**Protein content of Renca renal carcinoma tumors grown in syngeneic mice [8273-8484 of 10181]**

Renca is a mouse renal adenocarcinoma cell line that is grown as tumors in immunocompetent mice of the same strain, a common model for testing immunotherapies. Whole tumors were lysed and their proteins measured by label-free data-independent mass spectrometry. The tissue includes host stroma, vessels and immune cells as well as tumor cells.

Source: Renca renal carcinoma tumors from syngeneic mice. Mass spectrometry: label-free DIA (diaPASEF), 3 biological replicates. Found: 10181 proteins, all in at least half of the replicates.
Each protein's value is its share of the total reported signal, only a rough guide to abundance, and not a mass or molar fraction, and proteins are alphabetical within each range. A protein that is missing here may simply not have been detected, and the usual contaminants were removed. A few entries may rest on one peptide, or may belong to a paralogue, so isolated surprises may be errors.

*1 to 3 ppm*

| gene name | protein |
| --- | --- |
| Abhd15 | Protein ABHD15 |
| Abhd17c | Alpha/beta hydrolase domain-containing protein 17C |
| Abhd6 | Monoacylglycerol lipase ABHD6 |
| Abl2 | Tyrosine-protein kinase ABL2 |
| Adck2 | Uncharacterized aarF domain-containing protein kinase 2 |
| Adgrg3 | Adhesion G protein-coupled receptor G3 |
| Adnp2 | Activity-dependent neuroprotector homeobox protein 2 |
| Adra2a | Alpha-2A adrenergic receptor |
| Afap1l2 | Actin filament-associated protein 1-like 2 |
| Alkbh1 | Nucleic acid dioxygenase ALKBH1 |
| Amy1 | Alpha-amylase 1 |
| Ankrd10 | Ankyrin repeat domain-containing protein 10 |
| Atad5 | ATPase family AAA domain-containing protein 5 |
| Atrip | ATR-interacting protein |
| Avpi1 | Arginine vasopressin-induced protein 1 |
| B9d2 | B9 domain-containing protein 2 |
| Bace1 | Beta-secretase 1 |
| Bicc1 | Protein bicaudal C homolog 1 |
| Bicra | BRD4-interacting chromatin-remodeling complex-associated protein |
| Brip1 | Fanconi anemia group J protein homolog |
| Brms1 | Breast cancer metastasis-suppressor 1 homolog |
| C1qtnf1 | Complement C1q tumor necrosis factor-related protein 1 |
| Cbfa2t2 | Protein CBFA2T2 |
| Ccn2 | CCN family member 2 |
| Cd207 | C-type lectin domain family 4 member K |
| Cd55 | Complement decay-accelerating factor, GPI-anchored |
| Cd86 | T-lymphocyte activation antigen CD86 |
| Cdk5rap2 | CDK5 regulatory subunit-associated protein 2 |
| Cdpf1 | Cysteine-rich DPF motif domain-containing protein 1 |
| Cenpn | Centromere protein N |
| Cep44 | Centrosomal protein of 44 kDa |
| Cib1 | Calcium and integrin-binding protein 1 |
| Clcn6 | H(+)/Cl(-) exchange transporter 6 |
| Clec1b | C-type lectin domain family 1 member B |
| Cln8 | Protein CLN8 |
| Cmtr2 | Cap-specific mRNA (nucleoside-2'-O-)-methyltransferase 2 |
| Coa5 | Cytochrome c oxidase assembly factor 5 |
| Coq8a | Atypical kinase COQ8A, mitochondrial |
| Cpeb4 | Cytoplasmic polyadenylation element-binding protein 4 |
| Crtc2 | CREB-regulated transcription coactivator 2 |
| Dclk1 | Serine/threonine-protein kinase DCLK1 |
| Depdc7 | DEP domain-containing protein 7 |
| Dgkq | Diacylglycerol kinase theta |
| Dixdc1 | Dixin |
| Dna2 | DNA replication ATP-dependent helicase/nuclease DNA2 |
| Donson | Protein downstream neighbor of Son |
| Dram1 | DNA damage-regulated autophagy modulator protein 1 |
| Ear1 | Eosinophil cationic protein 1 |
| Eif4e3 | Eukaryotic translation initiation factor 4E type 3 |
| Epc1 | Enhancer of polycomb homolog 1 |
| Fam117b | Protein FAM117B |
| Fam174a | Membrane protein FAM174A |
| Fam20c | Extracellular serine/threonine protein kinase FAM20C |
| Fancb | Fanconi anemia group B protein homolog |
| Fap | Prolyl endopeptidase FAP |
| Fastkd3 | FAST kinase domain-containing protein 3, mitochondrial |
| Fbxo9 | F-box only protein 9 |
| Fem1c | Protein fem-1 homolog C |
| Fhip1b | FHF complex subunit HOOK-interacting protein 1B |
| Foxp4 | Forkhead box protein P4 |
| Fstl1 | Follistatin-related protein 1 |
| Fzd6 | Frizzled-6 |
| Gas2l1 | GAS2-like protein 1 |
| Gdpgp1 | GDP-D-glucose phosphorylase 1 |
| Ggh | Gamma-glutamyl hydrolase |
| Gigyf1 | GRB10-interacting GYF protein 1 |
| Golm2 | Protein GOLM2 |
| Gsdme | Gasdermin-E |
| Gtpbp6 | Putative GTP-binding protein 6 |
| Gzmg | Granzyme G |
| Hcar2 | Hydroxycarboxylic acid receptor 2 |
| Hcn1 | Potassium/sodium hyperpolarization-activated cyclic nucleotide-gated channel 1 |
| Hjurp | Holliday junction recognition protein |
| Hmbox1 | Homeobox-containing protein 1 |
| Hs6st1 | Heparan-sulfate 6-O-sulfotransferase 1 |
| Iftap | Intraflagellar transport-associated protein |
| Igfbp3 | Insulin-like growth factor-binding protein 3 |
| Igsf3 | Immunoglobulin superfamily member 3 |
| Il17ra | Interleukin-17 receptor A |
| Il3ra | Interleukin-3 receptor subunit alpha |
| Itgb3bp | Centromere protein R |
| Jade1 | Protein Jade-1 |
| Jade3 | Protein Jade-3 |
| Kansl1 | KAT8 regulatory NSL complex subunit 1 |
| Kat2b | Histone acetyltransferase KAT2B |
| Kat6a | Histone acetyltransferase KAT6A |
| Kdm6a | Lysine-specific demethylase 6A |
| Kif14 | Kinesin-like protein KIF14 |
| Klhl18 | Kelch-like protein 18 |
| Kmt2b | Histone-lysine N-methyltransferase 2B |
| Lix1l | LIX1-like protein |
| Lrrk1 | Leucine-rich repeat serine/threonine-protein kinase 1 |
| Lto1 | Protein LTO1 homolog |
| Map4k3 | Mitogen-activated protein kinase kinase kinase kinase 3 |
| Masp2 | Mannan-binding lectin serine protease 2 |
| Mbip | MAP3K12-binding inhibitory protein 1 |
| Mdfic | MyoD family inhibitor domain-containing protein |
| Med29 | Mediator of RNA polymerase II transcription subunit 29 |
| Mettl8 | tRNA N(3)-cytidine methyltransferase METTL8, mitochondrial |
| Mib2 | E3 ubiquitin-protein ligase MIB2 |
| Mink1 | Misshapen-like kinase 1 |
| Mpnd | MPN domain-containing protein |
| Mrm2 | rRNA methyltransferase 2, mitochondrial |
| Mrpl34 | Large ribosomal subunit protein bL34m |
| Nacc2 | Nucleus accumbens-associated protein 2 |
| Nck2 | Cytoplasmic protein NCK2 |
| Ndst2 | Bifunctional heparan sulfate N-deacetylase/N-sulfotransferase 2 |
| Nebl | LIM zinc-binding domain-containing Nebulette |
| Nfatc4 | Nuclear factor of activated T-cells, cytoplasmic 4 |
| Nopchap1 | NOP protein chaperone 1 |
| Nostrin | Nostrin |
| Nudt12 | NAD-capped RNA hydrolase NUDT12 |
| Oas2 | 2'-5'-oligoadenylate synthase 2 |
| Ofd1 | Centriole and centriolar satellite protein OFD1 |
| P01843 | Ig lambda-1 chain C region |
| Pag1 | Phosphoprotein associated with glycosphingolipid-enriched microdomains 1 |
| Parp16 | Protein mono-ADP-ribosyltransferase PARP16 |
| Pcbp4 | Poly(rC)-binding protein 4 |
| Pde3b | cGMP-inhibited 3',5'-cyclic phosphodiesterase 3B |
| Phykpl | 5-phosphohydroxy-L-lysine phospho-lyase |
| Piga | Phosphatidylinositol N-acetylglucosaminyltransferase subunit A |
| Pkhd1l1 | Fibrocystin-L |
| Pknox1 | Homeobox protein PKNOX1 |
| Plcd3 | 1-phosphatidylinositol 4,5-bisphosphate phosphodiesterase delta-3 |
| Plet1 | Placenta-expressed transcript 1 protein |
| Polg2 | DNA polymerase subunit gamma-2 |
| Polk | DNA polymerase kappa |
| Polr3d | DNA-directed RNA polymerase III subunit RPC4 |
| Polrmt | DNA-directed RNA polymerase, mitochondrial |
| Pomk | Protein O-mannose kinase |
| Ppp1r13b | Apoptosis-stimulating of p53 protein 1 |
| Prag1 | Inactive tyrosine-protein kinase PRAG1 |
| Psd3 | PH and SEC7 domain-containing protein 3 |
| Ptafr | Platelet-activating factor receptor |
| Ptprcap | Protein tyrosine phosphatase receptor type C-associated protein |
| Ptpro | Receptor-type tyrosine-protein phosphatase O |
| Q922M7 | Ashwin |
| Q9CWU4 | UPF0690 protein C1orf52 homolog |
| R3hcc1l | Coiled-coil domain-containing protein R3HCC1L |
| Rarres2 | Retinoic acid receptor responder protein 2 |
| Rassf1 | Ras association domain-containing protein 1 |
| Rassf5 | Ras association domain-containing protein 5 |
| Rell1 | RELT-like protein 1 |
| Rfng | Beta-1,3-N-acetylglucosaminyltransferase radical fringe |
| Rgl2 | Ral guanine nucleotide dissociation stimulator-like 2 |
| Rgs14 | Regulator of G-protein signaling 14 |
| Rhbdf1 | Inactive rhomboid protein 1 |
| Rhpn2 | Rhophilin-2 |
| Rimbp3 | RIMS-binding protein 3 |
| Riox1 | Ribosomal oxygenase 1 |
| Rnf130 | E3 ubiquitin-protein ligase RNF130 |
| Rnf157 | E3 ubiquitin ligase Rnf157 |
| Rnls | Renalase |
| Samsn1 | SAM domain-containing protein SAMSN-1 |
| Samtor | S-adenosylmethionine sensor upstream of mTORC1 |
| Scai | Protein SCAI |
| Scn8a | Sodium channel protein type 8 subunit alpha |
| Sema3f | Semaphorin-3F |
| Serpinb5 | Serpin B5 |
| Sgo2a | Shugoshin 2A |
| Slc29a2 | Equilibrative nucleoside transporter 2 |
| Slc66a2 | Solute carrier family 66 member 2 |
| Slc6a4 | Sodium-dependent serotonin transporter |
| Slc8a1 | Sodium/calcium exchanger 1 |
| Smim29 | Small integral membrane protein 29 |
| Smyd4 | Protein-lysine N-methyltransferase SMYD4 |
| Snn | Stannin |
| Snx19 | Sorting nexin-19 |
| Spats2l | SPATS2-like protein |
| Spdl1 | Protein Spindly |
| Spop | Speckle-type POZ protein |
| St6gal1 | Beta-galactoside alpha-2,6-sialyltransferase 1 |
| Sult1a1 | Sulfotransferase 1A1 |
| Tada1 | Transcriptional adapter 1 |
| Tada2a | Transcriptional adapter 2-alpha |
| Taf10 | Transcription initiation factor TFIID subunit 10 |
| Taf11 | Transcription initiation factor TFIID subunit 11 |
| Tbcel | Tubulin-specific chaperone cofactor E-like protein |
| Tcp11l2 | T-complex protein 11-like protein 2 |
| Tead4 | Transcriptional enhancer factor TEF-3 |
| Tenm4 | Teneurin-4 |
| Tent2 | Poly(A) RNA polymerase GLD2 |
| Tgfb2 | Transforming growth factor beta-2 proprotein |
| Tktl2 | Transketolase-like protein 2 |
| Tlcd4 | TLC domain-containing protein 4 |
| Tmc6 | Transmembrane channel-like protein 6 |
| Tmem185b | Transmembrane protein 185B |
| Tmem234 | Transmembrane protein 234 |
| Tmem39a | Transmembrane protein 39A |
| Tmem86a | Lysoplasmalogenase TMEM86A |
| Tnfrsf10b | Tumor necrosis factor receptor superfamily member 10B |
| Topors | E3 ubiquitin-protein ligase Topors |
| Tpgs1 | Tubulin polyglutamylase complex subunit 1 |
| Traf3 | TNF receptor-associated factor 3 |
| Trafd1 | TRAF-type zinc finger domain-containing protein 1 |
| Trem3 | Triggering receptor expressed on myeloid cells 3 |
| Trpm7 | Transient receptor potential cation channel subfamily M member 7 |
| Trpt1 | tRNA 2'-phosphotransferase 1 |
| Tspan13 | Tetraspanin-13 |
| Tspan33 | Tetraspanin-33 |
| Ttc39a | Tetratricopeptide repeat protein 39A |
| Ube3d | E3 ubiquitin-protein ligase E3D |
| Uqcc6 | Ubiquinol-cytochrome c reductase complex assembly factor 6 |
| Usp28 | Ubiquitin carboxyl-terminal hydrolase 28 |
| Usp45 | Ubiquitin carboxyl-terminal hydrolase 45 |
| Vasn | Vasorin |
| Vil1 | Villin-1 |
| Zbed4 | Zinc finger BED domain-containing protein 4 |
| Zdhhc2 | Palmitoyltransferase ZDHHC2 |
| Zfand2a | AN1-type zinc finger protein 2A |
| Zmynd11 | Zinc finger MYND domain-containing protein 11 |
| Znf106 | Zinc finger protein 106 |